FLOT2 Flotillin in Felis catus

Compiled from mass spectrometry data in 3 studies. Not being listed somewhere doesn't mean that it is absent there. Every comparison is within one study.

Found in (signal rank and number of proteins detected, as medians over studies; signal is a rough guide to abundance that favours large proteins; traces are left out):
• oocytes — #690 of 3200 (1 study)
• renal medulla — #1000 of 2400 (1 study)
• skeletal muscle — #1000 of 2100 (1 study)
• renal cortex — #1500 of 2600 (1 study)
• connective tissue — #1200 of 1800 (1 study)